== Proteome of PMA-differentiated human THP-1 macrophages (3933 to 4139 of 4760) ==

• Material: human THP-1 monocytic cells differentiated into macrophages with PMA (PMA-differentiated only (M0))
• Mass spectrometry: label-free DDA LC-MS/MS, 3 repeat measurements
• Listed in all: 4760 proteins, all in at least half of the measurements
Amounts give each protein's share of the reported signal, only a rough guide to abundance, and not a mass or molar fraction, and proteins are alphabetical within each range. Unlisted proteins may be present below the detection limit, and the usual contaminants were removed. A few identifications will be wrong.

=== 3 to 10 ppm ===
AARSD1 [Q9BTE6]; ACBD5 [Q5T8D3]; AGPAT2 [O15120]; AGT [P01019]; ALDH3B1 [P43353]; ANAPC4 [Q9UJX5]; ARFRP1 [Q13795]; ARHGAP10 [A1A4S6]; ATG16L1 [Q676U5]; ATG9A [Q7Z3C6]; ATXN3 [P54252].
B4GALT1 [P15291]; BCKDK [O14874]; BOD1L1 [Q8NFC6]; C2CD2L [O14523]; C3 [P01024]; CAB39L [Q9H9S4]; CCDC25 [Q86WR0]; CDK12 [Q9NYV4]; CEBPA [P49715]; CHD2 [O14647]; CHKB [Q9Y259].
CLP1 [Q92989]; COG2 [Q14746]; COPS7A [Q9UBW8]; CRTC1 [Q6UUV9]; CRTC2 [Q53ET0]; CTPS2 [Q9NRF8]; CTSH [P09668]; CTTN [Q14247]; CUX1 [P39880]; CXXC1 [Q9P0U4]; CYTH1 [Q15438].
DAXX [Q9UER7]; DCAF13 [Q9NV06]; DDX41 [Q9UJV9]; DDX55 [Q8NHQ9]; DENND4C [Q5VZ89]; DGKA [P23743]; DYNLL2 [Q96FJ2]; EARS2 [Q5JPH6]; EEFSEC [P57772]; EHMT2 [Q96KQ7]; ELANE [P08246].
EP300 [Q09472]; EPHX2 [P34913]; EXOC5 [O00471]; FCAR [P24071]; FHL1 [Q13642]; FOSL2 [P15408]; FYTTD1 [Q96QD9]; GEMIN2 [O14893]; GOLM2 [Q6P4E1]; GOSR2 [O14653]; GRAMD4 [Q6IC98].
HDAC9 [Q9UKV0]; HECTD1 [Q9ULT8]; HK3 [P52790]; HOMER1 [Q86YM7]; HPF1 [Q9NWY4]; HRAS [P01112]; HSP90AB4P [Q58FF6]; IKZF1 [Q13422]; INTS2 [Q9H0H0]; ISCU [Q9H1K1]; KAT7 [O95251].
KAT8 [Q9H7Z6]; KDR [P35968]; KLC2 [Q9H0B6]; LIMD1 [Q9UGP4]; LZTFL1 [Q9NQ48]; MARCHF5 [Q9NX47]; MATK [P42679]; MED23 [Q9ULK4]; MED4 [Q9NPJ6]; METTL14 [Q9HCE5]; METTL2B [Q6P1Q9].
MFF [Q9GZY8]; MOCS3 [O95396]; MPI [P34949]; MPLKIP [Q8TAP9]; MRPL20 [Q9BYC9]; MRPL34 [Q9BQ48]; MRPS15 [P82914]; MRTFA [Q969V6]; MTRES1 [Q9P0P8]; NOP10 [Q9NPE3]; NPM3 [O75607].
NSMCE1 [Q8WV22]; NT5DC2 [Q9H857]; NUP188 [Q5SRE5]; NXT1 [Q9UKK6]; ODR4 [Q5SWX8]; OSBPL11 [Q9BXB4]; PARP12 [Q9H0J9]; PBXIP1 [Q96AQ6]; PEDS1 [A5PLL7]; PHACTR2 [O75167]; PHLDB1 [Q86UU1].
PIKFYVE [Q9Y2I7]; PIP4K2B [P78356]; PKIB [Q9C010]; POLR2M [Q6EEV4]; PPHLN1 [Q8NEY8]; PPP1R21 [Q6ZMI0]; PPP1R3D [O95685]; PPP2R2D [Q66LE6]; PRKCB [P05771]; PRPF18 [Q99633]; PTGR2 [Q8N8N7].
PTPN9 [P43378]; RAB22A [Q9UL26]; RAB29 [O14966]; RAB39A [Q14964]; RABEP1 [Q15276]; RAMAC [Q9BTL3]; RASAL3 [Q86YV0]; RBKS [Q9H477]; RFC1 [P35251]; RHOT1 [Q8IXI2]; RNF170 [Q96K19].
RNF2 [Q99496]; RPRD1A [Q96P16]; RRP7A [Q9Y3A4]; RSRC2 [Q7L4I2]; SCAF1 [Q9H7N4]; SCARB1 [Q8WTV0]; SDE2 [Q6IQ49]; SEMA7A [O75326]; SIGLEC1 [Q9BZZ2]; SIGMAR1 [Q99720]; SLC27A1 [Q6PCB7].
SLC38A1 [Q9H2H9]; SLC4A2 [P04920]; SMAD4 [Q13485]; SMYD3 [Q9H7B4]; SMYD5 [Q6GMV2]; SP110 [Q9HB58]; SRSF4 [Q08170]; SSBP4 [Q9BWG4]; STK38 [Q15208]; STK39 [Q9UEW8]; SUZ12 [Q15022].
TACC3 [Q9Y6A5]; TAF7 [Q15545]; TASOR [Q9UK61]; TERF2 [Q15554]; TEX10 [Q9NXF1]; TMEM128 [Q5BJH2]; TRAPPC13 [A5PLN9]; TRAPPC2B [P0DI82]; TREX1 [Q9NSU2]; TUBB3 [Q13509]; TXNDC9 [O14530].
UBE4B [O95155]; UBXN6 [Q9BZV1]; UHRF2 [Q96PU4]; UNC119 [Q13432]; UNK [Q9C0B0]; USF2 [Q15853]; USP16 [Q9Y5T5]; VPS53 [Q5VIR6]; VTI1A [Q96AJ9]; WDR13 [Q9H1Z4]; WDR45B [Q5MNZ6].
XPNPEP3 [Q9NQH7]; YIF1B [Q5BJH7]; YIPF3 [Q9GZM5]; ZBTB7A [O95365]; ZDHHC5 [Q9C0B5]; ZFYVE19 [Q96K21]; ZNF318 [Q5VUA4]; ZNF691 [Q5VV52].

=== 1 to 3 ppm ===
AAR2 [Q9Y312]; ADI1 [Q9BV57]; ARFIP2 [P53365]; ARMC9 [Q7Z3E5]; BAG4 [O95429]; BRD3 [Q15059]; CASP10 [Q92851]; CD55 [P08174]; CENPC [Q03188]; COIL [P38432]; DHTKD1 [Q96HY7]; GHDC [Q8N2G8]; GTF2H4 [Q92759]; IRAK1 [P51617]; ISG20 [Q96AZ6]; MAGT1 [Q9H0U3]; MOB2 [Q70IA6]; MRPS14 [O60783]; OSBPL5 [Q9H0X9]; QRICH1 [Q2TAL8].
RGL2 [O15211]; RPP30 [P78346]; SHMT1 [P34896]; SLC25A4 [P12235]; SLC39A14 [Q15043]; SNAPIN [O95295]; STAT5B [P51692]; TAF6 [P49848]; TAF9B [Q9HBM6]; TMPPE [Q6ZT21]; TOR3A [Q9H497]; TRAPPC9 [Q96Q05]; TRMT5 [Q32P41]; ZNRD2 [O60232].